E3 ubiquitin-protein ligase RNF130 (Rnf130), Rattus norvegicus

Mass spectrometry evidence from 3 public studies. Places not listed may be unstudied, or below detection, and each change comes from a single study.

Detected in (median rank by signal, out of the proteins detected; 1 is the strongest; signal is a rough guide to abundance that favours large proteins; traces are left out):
* INS-1E cells: rank 5400 of 10000 (1 study)

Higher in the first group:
* NHE6 knockout vs wild type [hippocampus of young (1.5-month-old) male rats]: 1.4x (n=7)

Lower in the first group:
* iE-DAP (24 h) vs untreated [rat alveolar macrophage NR8383 cells]: 1.5x (n=4)

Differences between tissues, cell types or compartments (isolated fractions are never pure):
* cytoplasm vs total lysate [Rattus norvegicus INS-1E cells]: 10x lower (n=3)